== Bos taurus Sodium/potassium-transporting ATPase subunit alpha (ATP1A3) ==

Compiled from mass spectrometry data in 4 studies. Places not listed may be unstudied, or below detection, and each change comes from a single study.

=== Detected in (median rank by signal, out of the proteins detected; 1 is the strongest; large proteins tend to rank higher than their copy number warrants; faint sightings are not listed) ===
arcuate nucleus | #14 of 4300 (1 study)
cerebral cortex | #55 of 1200 (1 study)
anterior pituitary | #2100 of 3800 (1 study)

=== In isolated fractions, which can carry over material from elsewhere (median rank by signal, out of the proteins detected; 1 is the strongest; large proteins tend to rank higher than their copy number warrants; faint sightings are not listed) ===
rod outer segments, membranes | #9 of 2900 (1 study)